Oryza sativa 49D11.11, Os02g0708400 protein

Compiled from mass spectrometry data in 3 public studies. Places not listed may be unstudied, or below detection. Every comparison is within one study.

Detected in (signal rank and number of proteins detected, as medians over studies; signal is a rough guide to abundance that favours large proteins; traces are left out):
shoot (Oryza sativa with Rhizoctonia solani): #1700 of 4300 (1 study)
shoot: #1700 of 4300 (1 study)
leaf: #4300 of 6200 (1 study)

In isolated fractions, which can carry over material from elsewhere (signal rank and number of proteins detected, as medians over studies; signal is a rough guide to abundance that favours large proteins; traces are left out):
etiolated seedling, plasma membrane: #130 of 1500 (1 study)
leaf, plasma membrane: #220 of 2000 (1 study)
leaf sheath, plasma membrane: #270 of 1900 (1 study)
shoot, extracellular vesicles: #760 of 3900 (1 study)
shoot, extracellular vesicles (Oryza sativa with Rhizoctonia solani): #980 of 3300 (1 study)